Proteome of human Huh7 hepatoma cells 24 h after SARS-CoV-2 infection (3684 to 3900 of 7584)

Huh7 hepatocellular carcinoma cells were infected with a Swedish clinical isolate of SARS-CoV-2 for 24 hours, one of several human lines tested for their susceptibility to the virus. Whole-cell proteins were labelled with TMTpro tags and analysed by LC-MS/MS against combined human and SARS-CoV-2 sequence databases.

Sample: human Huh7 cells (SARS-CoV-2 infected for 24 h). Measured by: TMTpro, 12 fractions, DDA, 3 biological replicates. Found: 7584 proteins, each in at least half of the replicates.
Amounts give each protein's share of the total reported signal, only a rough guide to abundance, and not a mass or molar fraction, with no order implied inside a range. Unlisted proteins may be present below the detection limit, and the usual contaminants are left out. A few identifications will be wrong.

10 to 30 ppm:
Acetoacetyl-CoA synthetase (AACS); Peroxisomal acyl-coenzyme A oxidase 3 (ACOX3); Agrin (AGRN); Type-1 angiotensin II receptor-associated protein (AGTRAP); Alanine--glyoxylate aminotransferase 2, mitochondrial (AGXT2); Dol-P-Glc:Glc(2)Man(9)GlcNAc(2)-PP-Dol alpha-1,2-glucosyltransferase (ALG10); Dolichyl pyrophosphate Man9GlcNAc2 alpha-1,3-glucosyltransferase (ALG6); Ankyrin repeat domain-containing protein 17 (ANKRD17); AP-1 complex subunit sigma-1A (AP1S1); Rho guanine nucleotide exchange factor 1 (ARHGEF1); ADP-ribosylation factor-like protein 2 (ARL2); Armadillo repeat-containing protein 8 (ARMC8); Arpin (ARPIN); Tether containing UBX domain for GLUT4 (ASPSCR1); Cysteine protease ATG4B (ATG4B); Ubiquitin-like modifier-activating enzyme ATG7 (ATG7); Beta-1,4-galactosyltransferase 1 (B4GALT1); Apoptosis regulator BAX (BAX).
2-oxoisovalerate dehydrogenase subunit beta, mitochondrial (BCKDHB); BLOC-1-related complex subunit 6 (BORCS6); Integrator complex assembly factor BRAT1 (BRAT1); Uncharacterized protein C19orf47 (C19orf47); Complement C3 (C3); Uncharacterized protein C3orf38 (C3orf38); UPF0598 protein C8orf82 (C8orf82); Calcium-binding and coiled-coil domain-containing protein 2 (CALCOCO2); Calpain-7 (CAPN7); E3 ubiquitin-protein ligase Hakai (CBLL1); Coiled-coil and C2 domain-containing protein 1A (CC2D1A); Coiled-coil domain-containing protein 93 (CCDC93); CCN family member 2 (CCN2); Vacuolar fusion protein CCZ1 homolog B (CCZ1B); Serine/threonine-protein kinase MRCK beta (CDC42BPB); CDP-diacylglycerol--inositol 3-phosphatidyltransferase (CDIPT); Cyclin-dependent kinase 9 (CDK9); Complement factor H (CFH).
CGG triplet repeat-binding protein 1 (CGGBP1); Small ribosomal subunit protein mS37 (CHCHD1); Charged multivesicular body protein 3 (CHMP3); Charged multivesicular body protein 6 (CHMP6); Battenin (CLN3); CCR4-NOT transcription complex subunit 4 (CNOT4); CCR4-NOT transcription complex subunit 9 (CNOT9); Cochlin (COCH); Coronin-2A (CORO2A); Cytochrome c oxidase subunit 7A2, mitochondrial (COX7A2); Carnitine O-palmitoyltransferase 1, liver isoform (CPT1A); Adapter molecule crk (CRK); DDB1- and CUL4-associated factor 16 (DCAF16); Deoxyguanosine kinase, mitochondrial (DGUOK); Protein diaphanous homolog 3 (DIAPH3); D-aminoacyl-tRNA deacylase 1 (DTD1); Protein ECT2 (ECT2); Very long chain fatty acid elongase 5 (ELOVL5).
Elongator complex protein 6 (ELP6); Enhancer of polycomb homolog 1 (EPC1); Endoplasmic reticulum-Golgi intermediate compartment protein 2 (ERGIC2); Splicing factor ESS-2 homolog (ESS2); Protein NOXP20 (FAM114A1); Protein FAM177A1 (FAM177A1); Fibrinogen-like protein 1 (FGL1); Peptidyl-prolyl cis-trans isomerase FKBP14 (FKBP14); Peptidyl-prolyl cis-trans isomerase FKBP1A (FKBP1A); Choline/ethanolamine transporter FLVCR1 (FLVCR1); Lysophospholipase D GDPD1 (GDPD1); GDP-L-fucose synthase (GFUS); PDZ domain-containing protein GIPC1 (GIPC1); Glycosylated lysosomal membrane protein (GLMP); Glypican-6 (GPC6); Gephyrin (GPHN); G protein-coupled receptor kinase 6 (GRK6); Transcription initiation factor IIB (GTF2B).
Glycogenin-1 (GYG1); HEAT repeat-containing protein 5A (HEATR5A); HIRA-interacting protein 3 (HIRIP3); Protein Hook homolog 1 (HOOK1); Interleukin-1 receptor accessory protein (IL1RAP); Alpha-internexin (INA); Integrator complex subunit 6 (INTS6); Inositol-3-phosphate synthase 1 (ISYNA1); Integrin beta-5 (ITGB5); Inositol-trisphosphate 3-kinase A (ITPKA); Protein ITPRID2 (ITPRID2); Protein jagunal homolog 1 (JAGN1); KN motif and ankyrin repeat domain-containing protein 1 (KANK1); Histone acetyltransferase KAT6A (KAT6A); Uncharacterized protein KIAA1671 (KIAA1671); Ragulator complex protein LAMTOR4 (LAMTOR4); Lysosomal cobalamin transport escort protein LMBD1 (LMBRD1); Leucine-rich repeat-containing protein 1 (LRRC1).
Leucine-rich repeat-containing protein 41 (LRRC41); Lysophospholipase-like protein 1 (LYPLAL1); Complex III assembly factor LYRM7 (LYRM7); Protein LZIC (LZIC); Dual specificity mitogen-activated protein kinase kinase 4 (MAP2K4); Mitogen-activated protein kinase 3 (MAPK3); Muscleblind-like protein 1 (MBNL1); Membrane-bound acylglycerophosphatidylinositol O-acyltransferase MBOAT7 (MBOAT7); Chromatin modification-related protein MEAF6 (MEAF6); Mediator of RNA polymerase II transcription subunit 17 (MED17); Meprin A subunit alpha (MEP1A); RNA-binding protein MEX3A (MEX3A); Protein Mis18-alpha (MIS18A); 55 kDa erythrocyte membrane protein (MPP1); Small ribosomal subunit protein uS3m (MRPS24); Transcription termination factor 4, mitochondrial (MTERF4); Mitochondrial ribosome-associated GTPase 1 (MTG1); Unconventional myosin-Ie (MYO1E).
Nuclear distribution protein nudE homolog 1 (NDE1); Protein arginine methyltransferase NDUFAF7, mitochondrial (NDUFAF7); Serine/threonine-protein kinase Nek6 (NEK6); Serine/threonine-protein kinase Nek9 (NEK9); Na(+)/H(+) exchange regulatory cofactor NHE-RF2 (NHERF2); NHL repeat-containing protein 3 (NHLRC3); NOP protein chaperone 1 (NOPCHAP1); Nuclear receptor-binding protein (NRBP1); Histone-lysine N-methyltransferase, H3 lysine-36 specific (NSD1); Non-structural maintenance of chromosomes element 3 homolog (NSMCE3); U8 snoRNA-decapping enzyme (NUDT16); Diphosphoinositol polyphosphate phosphohydrolase 1 (NUDT3); Optic atrophy 3 protein (OPA3); Oxysterol-binding protein-related protein 3 (OSBPL3); Protein PALS1 (PALS1); Programmed cell death protein 4 (PDCD4); Geranylgeranyl transferase type-1 subunit beta (PGGT1B); Phosphatidylserine decarboxylase proenzyme, mitochondrial (PISD).
Plexin-A1 (PLXNA1); Patatin-like phospholipase domain-containing protein 6 (PNPLA6); DNA-directed RNA polymerase III subunit RPC3 (POLR3C); DNA-directed RNA polymerase III subunit RPC5 (POLR3E); Peptidyl-prolyl cis-trans isomerase-like 3 (PPIL3); Protein phosphatase 1B (PPM1B); Protein phosphatase 1H (PPM1H); Protein kinase C delta type (PRKCD); PRKR-interacting protein 1 (PRKRIP1); tRNA pseudouridine synthase Pus10 (PUS10); Pseudouridylate synthase PUS7L (PUS7L); PWWP domain-containing protein 2A (PWWP2A); Peroxisomal membrane protein 2 (PXMP2); Peroxisomal membrane protein 4 (PXMP4); Rab11 family-interacting protein 5 (RAB11FIP5); Ras-related protein Rab-32 (RAB32); Ras-related protein Rab-9A (RAB9A); Prenylated Rab acceptor protein 1 (RABAC1).
Rap1 GTPase-GDP dissociation stimulator 1 (RAP1GDS1); RNA-binding protein 4 (RBM4); RNA-binding protein 5 (RBM5); Riboflavin kinase (RFK); Rapamycin-insensitive companion of mTOR (RICTOR); E3 ubiquitin-protein ligase RING1 (RING1); Receptor-interacting serine/threonine-protein kinase 1 (RIPK1); Ribonuclease H2 subunit A (RNASEH2A); RING finger protein 214 (RNF214); Ribonuclease P protein subunit p40 (RPP40); Small ribosomal subunit protein uS14 (RPS29); Store-operated calcium entry-associated regulatory factor (SARAF); Protein transport protein Sec24B (SEC24B); SHC-transforming protein 1 (SHC1); NAD-dependent protein deacetylase sirtuin-1 (SIRT1); Thiamine transporter 2 (SLC19A3); Solute carrier family 25 member 32 (SLC25A32); Smad nuclear-interacting protein 1 (SNIP1).
Beta-2-syntrophin (SNTB2); Transcription factor Sp1 (SP1); Sperm-associated antigen 7 (SPAG7); Striatin-interacting protein 1 (STRIP1); Syntaxin-binding protein 2 (STXBP2); Small ubiquitin-related modifier 2 (SUMO2); Histone-lysine N-methyltransferase SUV39H2 (SUV39H2); TGF-beta-activated kinase 1 and MAP3K7-binding protein 1 (TAB1); Transcription initiation factor TFIID subunit 6 (TAF6); RISC-loading complex subunit TARBP2 (TARBP2); Serine/threonine-protein kinase TBK1 (TBK1); Tyrosyl-DNA phosphodiesterase 2 (TDP2); Transcription elongation factor, mitochondrial (TEFM); Thrombospondin-1 (THBS1); Acyl-coenzyme A thioesterase THEM4 (THEM4); Protein THEM6 (THEM6); Transmembrane emp24 domain-containing protein 1 (TMED1); Transmembrane protein 160 (TMEM160).
Transmembrane protein 41A (TMEM41A); Mechanosensitive cation channel TMEM63A (TMEM63A); Transmembrane and ubiquitin-like domain-containing protein 1 (TMUB1); Torsin-1A (TOR1A); Tumor protein p63-regulated gene 1-like protein (TPRG1L); Trafficking protein particle complex subunit 3 (TRAPPC3); Trafficking protein particle complex subunit 5 (TRAPPC5); tRNA (adenine(58)-N(1))-methyltransferase catalytic subunit TRMT61A (TRMT61A); Ubiquitin-associated domain-containing protein 2 (UBAC2); Ubiquitin-conjugating enzyme E2 E1 (UBE2E1); Ubiquitin-conjugating enzyme E2 H (UBE2H); Ubiquitin-conjugating enzyme E2 R2 (UBE2R2); Ubiquitin-like domain-containing CTD phosphatase 1 (UBLCP1); Putative E3 ubiquitin-protein ligase UBR7 (UBR7); Uridine-cytidine kinase 2 (UCK2); Ubiquitin-fold modifier-conjugating enzyme 1 (UFC1); Ufm1-specific protease 2 (UFSP2); Regulator of nonsense transcripts 3B (UPF3B).
Ubiquitin carboxyl-terminal hydrolase 11 (USP11); Ubiquitin carboxyl-terminal hydrolase 16 (USP16); Vang-like protein 1 (VANGL1); Guanine nucleotide exchange factor VAV2 (VAV2); Vitamin K epoxide reductase complex subunit 1 (VKORC1); Vacuolar protein sorting-associated protein 16 homolog (VPS16); Vacuolar protein sorting-associated protein 53 homolog (VPS53); Vacuolar protein sorting-associated protein 72 homolog (VPS72); WW domain-containing adapter protein with coiled-coil (WAC); 5'-3' exoribonuclease 1 (XRN1); Xyloside xylosyltransferase 1 (XXYLT1); Zinc finger CCCH-type antiviral protein 1-like (ZC3HAV1L); Palmitoyltransferase ZDHHC17 (ZDHHC17); Zinc finger protein 516 (ZNF516); E3 ubiquitin-protein ligase ZNF598 (ZNF598); Zinc finger protein 644 (ZNF644); Zinc finger protein 768 (ZNF768); Protein zwilch homolog (ZWILCH).
Zinc finger ZZ-type and EF-hand domain-containing protein 1 (ZZEF1).